**Josd2 Josephin-2, Mus musculus [Q9CR30]**

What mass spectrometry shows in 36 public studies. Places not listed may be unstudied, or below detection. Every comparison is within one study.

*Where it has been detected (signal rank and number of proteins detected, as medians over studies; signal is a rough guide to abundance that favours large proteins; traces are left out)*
* corpus callosum	no. 1600 of 4500 (1 study)
* C2C12 myotubes	no. 1800 of 3600 (1 study)
* spinal cord	no. 2000 of 3500 (3 studies, 1100 to 3800)
* spleen	no. 3200 of 7000 (4 studies, 2200 to 4700)
* hippocampus	no. 3000 of 6000 (3 studies, 3000 to 3200)
* heart	no. 3400 of 6000 (1 study)
* sciatic nerve	no. 3700 of 6700 (4 studies, 2800 to 4100)
* cortex	no. 3700 of 6700 (1 study)
* pancreas	no. 4100 of 7900 (1 study)
* bone marrow	no. 3700 of 6200 (1 study)
* hypothalamus	no. 4200 of 7100 (3 studies, 3300 to 4700)
* brain	no. 4400 of 7500 (6 studies, 2600 to 6100)
* astrocytes	no. 3700 of 5500 (1 study)
* forebrain	no. 4600 of 7600 (1 study)
* striatum	no. 5100 of 8300 (2 studies, 4600 to 5700)
* thalamus	no. 5900 of 8800 (1 study)
* embryonic fibroblasts	no. 6100 of 9000 (1 study)

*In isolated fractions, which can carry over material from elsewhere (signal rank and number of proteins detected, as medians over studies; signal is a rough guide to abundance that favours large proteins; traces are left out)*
* brain and spinal cord, myelin	no. 1200 of 4400 (1 study)

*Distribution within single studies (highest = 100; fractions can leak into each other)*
* dorsal spinal cord 100, sciatic nerve 47

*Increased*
* 4 weeks vs 1 week of age — brain of C57BL/6J mice — quantified only in 4 weeks (n=9)
* CDAHFD vs regular chow — liver of mice — 1.5-fold (n=6)

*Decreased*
* adenine-induced chronic kidney disease vs control diet, both vehicle-treated — tibial bone marrow of adult male C57BL/6JCrl mice — 2-fold (n=5)
* Compound 27 Elovl1 inhibitor (7 days) vs vehicle — membrane fraction of bone marrow cells from INR leukemic mice co-cultured with bone marrow endothelial cells — 1.5-fold (n=3)
* 4 weeks vs 1 week of age — spleen of C57BL/6J mice — 2.5-fold (n=10)

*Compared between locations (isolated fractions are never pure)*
* dorsal spinal cord vs dorsal root ganglia — Mus musculus — 5.7-fold higher (n=6)